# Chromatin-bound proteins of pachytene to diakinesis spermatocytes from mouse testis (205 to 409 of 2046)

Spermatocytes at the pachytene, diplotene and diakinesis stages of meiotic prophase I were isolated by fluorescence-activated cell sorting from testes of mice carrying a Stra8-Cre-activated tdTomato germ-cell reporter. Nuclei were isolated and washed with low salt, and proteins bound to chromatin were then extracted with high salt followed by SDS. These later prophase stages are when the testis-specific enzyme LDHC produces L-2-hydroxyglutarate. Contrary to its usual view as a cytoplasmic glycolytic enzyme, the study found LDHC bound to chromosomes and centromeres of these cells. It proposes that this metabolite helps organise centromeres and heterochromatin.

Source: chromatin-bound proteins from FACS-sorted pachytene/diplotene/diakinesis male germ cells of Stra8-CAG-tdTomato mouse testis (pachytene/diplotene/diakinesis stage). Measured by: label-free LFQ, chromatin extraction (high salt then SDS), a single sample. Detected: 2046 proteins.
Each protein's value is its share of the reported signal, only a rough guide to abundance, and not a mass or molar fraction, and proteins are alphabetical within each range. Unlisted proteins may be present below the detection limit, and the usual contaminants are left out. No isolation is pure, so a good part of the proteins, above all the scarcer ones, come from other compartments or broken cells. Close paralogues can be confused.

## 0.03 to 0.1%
Gene,Protein name,Known location
Acta1/Actc1/Actg2/…,"Actin, alpha skeletal muscle",cytoplasm and cytoskeleton
Actl6a,Actin-like protein 6A,nucleus
Adad1,Adenosine deaminase domain-containing protein 1,nucleus
Adad2,Adenosine deaminase domain-containing protein 2,nucleus and cytoplasm
Atp5f1a,"ATP synthase F(1) complex subunit alpha, mitochondrial",mitochondrion and cell membrane
Atp5f1b,"ATP synthase F(1) complex catalytic subunit beta, mitochondrial",mitochondrion
Bclaf1,Bcl-2-associated transcription factor 1,cytoplasm and nucleus
Boll,Protein boule-like,cytoplasm
Brd8,Bromodomain-containing protein 8,nucleus
Btaf1,B-TFIID TATA-box binding protein associated factor 1,
Bub3,Mitotic checkpoint protein BUB3,nucleus and chromosome
Caprin1,Caprin-1,cytoplasm and cytoplasmic ribonucleoprotein granule
Ccar1,Cell division cycle and apoptosis regulator protein 1,cytoplasm and perinuclear region
Cct2,T-complex protein 1 subunit beta,cytoplasm
Cct4,T-complex protein 1 subunit delta,cytoplasm and melanosome
Cct5,T-complex protein 1 subunit epsilon,cytoplasm and cytoskeleton
Cct8,T-complex protein 1 subunit theta,cytoplasm and cytoskeleton
Cdc5l,Cell division cycle 5-like protein,nucleus and cytoplasm
Cdk13,Cyclin-dependent kinase 13,nucleus
Cdk2,Cyclin-dependent kinase 2,cytoplasm and cytoskeleton
Cep55,Centrosomal protein of 55 kDa,cytoplasm and cytoskeleton
Cep72,Centrosomal protein of 72 kDa,cytoplasm and cytoskeleton
Chtop,Chromatin target of PRMT1 protein,nucleus and nucleolus
Ckap5,Cytoskeleton-associated protein 5,cytoplasm and cytoskeleton
Cltc,Clathrin heavy chain 1,cytoplasmic vesicle membrane and membrane
Cpsf1,Cleavage and polyadenylation specificity factor subunit 1,nucleus and nucleoplasm
Cpsf3,Cleavage and polyadenylation specificity factor subunit 3,nucleus
Cpsf6,Cleavage and polyadenylation specificity factor subunit 6,nucleus and nucleoplasm
Cpsf7,Cleavage and polyadenylation specificity factor subunit 7,nucleus and cytoplasm
Cstf2t,Cleavage stimulation factor subunit 2 tau variant,nucleus
Cstf3,Cleavage stimulation factor subunit 3,nucleus
Dazl,Deleted in azoospermia-like,cytoplasm
Ddost,Dolichyl-diphosphooligosaccharide--protein glycosyltransferase 48 kDa subunit,endoplasmic reticulum
Ddx1,ATP-dependent RNA helicase DDX1,nucleus and cytoplasm
Ddx23,Probable ATP-dependent RNA helicase DDX23,
Ddx25,ATP-dependent RNA helicase DDX25,cytoplasm and nucleus
Ddx6,Probable ATP-dependent RNA helicase DDX6,cytoplasm and p-body
Dhx15,ATP-dependent RNA helicase DHX15,nucleus and nucleolus
Dync1h1,Cytoplasmic dynein 1 heavy chain 1,cytoplasm and cytoskeleton
Dync2h1,Cytoplasmic dynein 2 heavy chain 1,cytoplasm and cytoskeleton
Eif6,Eukaryotic translation initiation factor 6,cytoplasm and nucleus
Erlin2,Erlin-2,endoplasmic reticulum
Farsb,Phenylalanine--tRNA ligase beta subunit,cytoplasm
Fbl,rRNA 2'-O-methyltransferase fibrillarin,nucleus and nucleolus
Fip1l1,Pre-mRNA 3'-end-processing factor FIP1,nucleus
Gatad2a,Transcriptional repressor p66 alpha,nucleus and chromosome
Gkap1,G kinase-anchoring protein 1,Golgi
Gnl2,Nucleolar GTP-binding protein 2,nucleus and nucleolus
Gtf2b,Transcription initiation factor IIB,nucleus and chromosome
H1-0,Histone H1.0,nucleus and chromosome
Hadha,"Trifunctional enzyme subunit alpha, mitochondrial",mitochondrion
Hdac1,Histone deacetylase 1,nucleus
Hdgfl1,HDGF like 1,
Hdgfl3,Hepatoma-derived growth factor-related protein 3,nucleus
Hnrnpll,Heterogeneous nuclear ribonucleoprotein L-like,
Hnrnpul1,Heterogeneous nuclear ribonucleoprotein U-like protein 1,nucleus
Hsf5,Heat shock factor protein 5,nucleus and chromosome
Hsp90ab1,Heat shock protein HSP 90-beta,cytoplasm and melanosome
Ik,Protein Red,nucleus and nucleoplasm
Khsrp,Far upstream element-binding protein 2,nucleus and cytoplasm
Kif2a,Kinesin-like protein KIF2A,cytoplasm and cytoskeleton
Kif2c,Kinesin-like protein KIF2C,cytoplasm and cytoskeleton
Kpnb1,Importin subunit beta-1,cytoplasm and nucleus
Lrrc59,Leucine-rich repeat-containing protein 59,microsome membrane and endoplasmic reticulum
Luc7l3,Luc7-like protein 3,nucleus
Mael,Protein maelstrom homolog,cytoplasm and nucleus
Magoh/Magohb,Protein mago nashi homolog,nucleus and cytoplasm
Mgat4d,"Alpha-1,3-mannosyl-glycoprotein 4-beta-N-acetylglucosaminyltransferase-like protein MGAT4D",endoplasmic reticulum and Golgi
Mllt10,Protein AF-10,nucleus
Mrgbp,MRG/MORF4L-binding protein,nucleus
Mtco2,Cytochrome c oxidase subunit 2,mitochondrion
Naa40,N-alpha-acetyltransferase 40,cytoplasm and nucleus
Ncbp1,Nuclear cap-binding protein subunit 1,nucleus and cytoplasm
Nolc1,Nucleolar and coiled-body phosphoprotein 1,nucleus and nucleolus
Nop56,Nucleolar protein 56,nucleus and nucleolus
Nop58,Nucleolar protein 58,nucleus and nucleolus
Nudt16l1,Tudor-interacting repair regulator protein,nucleus
Nudt21,Cleavage and polyadenylation specificity factor subunit 5,nucleus and cytoplasm
Numa1,Nuclear mitotic apparatus protein 1,nucleus and nucleoplasm
Nup50l,Nuclear pore complex protein Nup50,
Nup93,Nuclear pore complex protein Nup93,nucleus and nuclear pore complex
Nxf1,Nuclear RNA export factor 1,nucleus and nucleoplasm
Pa2g4,Proliferation-associated protein 2G4,cytoplasm and nucleus
Phf5a,PHD finger-like domain-containing protein 5A,nucleus
Plrg1,Pleiotropic regulator 1,nucleus
Pnn,Pinin,nucleus and cell junction
Ppp1cc,Serine/threonine-protein phosphatase PP1-gamma catalytic subunit,cytoplasm and nucleus
Prc1,Protein regulator of cytokinesis 1,nucleus and cytoplasm
Prpf4,U4/U6 small nuclear ribonucleoprotein Prp4,nucleus
Prpf40a,Pre-mRNA-processing factor 40 homolog A,nucleus
Prpf6,Pre-mRNA-processing factor 6,nucleus and nucleoplasm
Puf60,Poly(U)-binding-splicing factor PUF60,nucleus
Pwwp3a,PWWP domain-containing DNA repair factor 3A,nucleus
Rack1,Small ribosomal subunit protein RACK1,cell membrane and cytoplasm
Rad18,E3 ubiquitin-protein ligase RAD18,
Rbm17,Splicing factor 45,nucleus
Rbm25,RNA-binding protein 25,nucleus and cytoplasm
Rbm5,RNA-binding protein 5,nucleus
Rif1,Telomere-associated protein RIF1,nucleus and chromosome
Rpl10a,Large ribosomal subunit protein uL1,cytoplasm
Rpl13a,Large ribosomal subunit protein uL13,cytoplasm
Rpl23,Large ribosomal subunit protein uL14,cytoplasm
Rpl28,Large ribosomal subunit protein eL28,cytoplasm
Rpl29,Large ribosomal subunit protein eL29,cytoplasm
Rpl34,Large ribosomal subunit protein eL34,cytoplasm and cytosol
Rpl36,Large ribosomal subunit protein eL36,cytoplasm and cytosol
Rpl5,Large ribosomal subunit protein uL18,cytoplasm and nucleus
Rpl9,Large ribosomal subunit protein uL6,cytoplasm
Rplp1,Large ribosomal subunit protein P1,
Rpn1,Dolichyl-diphosphooligosaccharide--protein glycosyltransferase subunit 1,endoplasmic reticulum
Rps11,Small ribosomal subunit protein uS17,cytoplasm and nucleus
Rps12,Small ribosomal subunit protein eS12,nucleus and nucleolus
Rps13,Small ribosomal subunit protein uS15,cytoplasm and nucleus
Rps14,Small ribosomal subunit protein uS11,cytoplasm and nucleus
Rps15a,Small ribosomal subunit protein uS8,cytoplasm and nucleus
Rps18,Small ribosomal subunit protein uS13,cytoplasm
Rps20,Small ribosomal subunit protein uS10,cytoplasm
Rps24,Small ribosomal subunit protein eS24,cytoplasm and nucleus
Rps25,Small ribosomal subunit protein eS25,cytoplasm
Rps26,Small ribosomal subunit protein eS26,cytoplasm and cytosol
Rps27,Small ribosomal subunit protein eS27,cytoplasm and nucleus
Rps28,Small ribosomal subunit protein eS28,cytoplasm and cytosol
Rps3a,Small ribosomal subunit protein eS1,cytoplasm and nucleus
Rps5,Small ribosomal subunit protein uS7,cytoplasm and nucleus
Rps7,Small ribosomal subunit protein eS7,cytoplasm and cytoskeleton
Rps9,Small ribosomal subunit protein uS4,cytoplasm and nucleus
Rtcb,RNA-splicing ligase RtcB homolog,nucleus and cytoplasm
Ruvbl2,RuvB-like 2,nucleus and nucleoplasm
Sap18,Histone deacetylase complex subunit SAP18,nucleus and cytoplasm
Sccpdh,Saccharopine dehydrogenase-like oxidoreductase,
Serbp1,SERPINE1 mRNA-binding protein 1,cytoplasm and nucleus
Sf3a2,Splicing factor 3A subunit 2,nucleus
Sf3b4,Splicing factor 3B subunit 4,nucleus
Sf3b6,Splicing factor 3B subunit 6,nucleus
Sltm,SAFB-like transcription modulator,nucleus
Smchd1,Structural maintenance of chromosomes flexible hinge domain-containing protein 1,chromosome
Snrnp40,U5 small nuclear ribonucleoprotein 40 kDa protein,nucleus
Snrpa1,U2 small nuclear ribonucleoprotein A',nucleus
Snu13,NHP2-like protein 1,nucleus and nucleolus
Snw1,SNW domain-containing protein 1,nucleus
Son,Protein SON,nucleus
Srrm2,Serine/arginine repetitive matrix protein 2,nucleus
Srrt,Serrate RNA effector molecule homolog,nucleus and nucleoplasm
Srsf11,Serine and arginine-rich splicing factor 11,
Ssrp1,FACT complex subunit SSRP1,nucleus and chromosome
Sumo1,Small ubiquitin-related modifier 1,nucleus and cytoplasm
Supt16h,FACT complex subunit SPT16,nucleus and chromosome
Tcerg1,Transcription elongation regulator 1,nucleus
Tcfl5,Tcfl5 protein,
Tdrd5,Tudor domain-containing protein 5,cytoplasm
Tdrd7,Tudor domain-containing protein 7,cytoplasm
Tex101,Testis-expressed protein 101,cell membrane and membrane raft
Tex30,Testis-expressed protein 30,
Thoc5,THO complex subunit 5 homolog,nucleus and cytoplasm
Tial1,Nucleolysin TIAR,nucleus and cytoplasm
Tmpo,"Lamina-associated polypeptide 2, isoforms alpha/zeta",nucleus and chromosome
Top1,DNA topoisomerase 1,nucleus and nucleolus
Trip12,E3 ubiquitin-protein ligase TRIP12,nucleus and nucleoplasm
U2surp,U2 snRNP-associated SURP motif-containing protein,nucleus
Usp39,Ubiquitin carboxyl-terminal hydrolase 39,nucleus
Usp7,Ubiquitin carboxyl-terminal hydrolase 7,nucleus and cytoplasm
Vrk1,Serine/threonine-protein kinase VRK1,nucleus and cytoplasm
Vrk3,Serine/threonine-protein kinase VRK3,nucleus and cytoplasm
Wbp11,WW domain-binding protein 11,nucleus and cytoplasm
Xrcc1,DNA repair protein XRCC1,nucleus and chromosome
Ywhae,14-3-3 protein epsilon,nucleus and cytoplasm
Zc3h14,Zinc finger CCCH domain-containing protein 14,nucleus
Znf326,DBIRD complex subunit ZNF326,nucleus
Znf638,Zinc finger protein 638,nucleus

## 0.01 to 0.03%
Gene name,Protein,Known location
Acyp1,Acylphosphatase-1,
Ap2b1,AP-2 complex subunit beta,cell membrane and membrane
Ccdc61,Centrosomal protein CCDC61,cytoplasm and cytoskeleton
Cct7,T-complex protein 1 subunit eta,cytoplasm
Cdk12,Cyclin-dependent kinase 12,nucleus
Cenpc,Centromere protein C,nucleus and chromosome
Chd4,Chromodomain-helicase-DNA-binding protein 4,nucleus and cytoplasm
Cherp,Calcium homeostasis endoplasmic reticulum protein,cytoplasm and perinuclear region
Cpsf2,Cleavage and polyadenylation specificity factor subunit 2,nucleus
Crem,cAMP-responsive element modulator,nucleus and cytoplasm
Csnk1a1,Casein kinase I isoform alpha,cytoplasm and cytoskeleton
Eif5b,Eukaryotic translation initiation factor 5B,cytoplasm
H2bc26,Histone H2B type 3-B,nucleus and chromosome
Incenp,Inner centromere protein,chromosome and centromere
Lig3,DNA ligase 3,nucleus
Morf4l1,Mortality factor 4-like protein 1,nucleus
Nup98,Nuclear pore complex protein Nup98-Nup96,nucleus and nuclear pore complex
Pole3,DNA polymerase epsilon subunit 3,nucleus
Polr2a,DNA-directed RNA polymerase II subunit RPB1,nucleus and cytoplasm
Prss50,Probable threonine protease PRSS50,membrane
Rangap1,Ran GTPase-activating protein 1,cytoplasm and nucleus
Rpl32,Large ribosomal subunit protein eL32,cytoplasm
Rpn2,Dolichyl-diphosphooligosaccharide--protein glycosyltransferase subunit 2,endoplasmic reticulum
Rps17,Small ribosomal subunit protein eS17,cytoplasm and nucleus
Rsl1d1,Ribosomal L1 domain-containing protein 1,nucleus and nucleolus
Sart1,U4/U6.U5 tri-snRNP-associated protein 1,nucleus
Scaf4,SR-related and CTD-associated factor 4,nucleus
Sgo2a,Shugoshin 2A,nucleus and chromosome
Snrpf,Small nuclear ribonucleoprotein F,cytoplasm and cytosol
Srsf4,Serine/arginine-rich splicing factor 4,nucleus
Tbl2,Transducin beta-like protein 2,
Top2b,DNA topoisomerase 2-beta,nucleus and nucleolus
Tpp2,Tripeptidyl-peptidase 2,cytoplasm and nucleus
Ybx1,Y-box-binding protein 1,cytoplasm and nucleus
Ywhaz,14-3-3 protein zeta/delta,cytoplasm and melanosome
Zc3h18,Zinc finger CCCH domain-containing protein 18,nucleus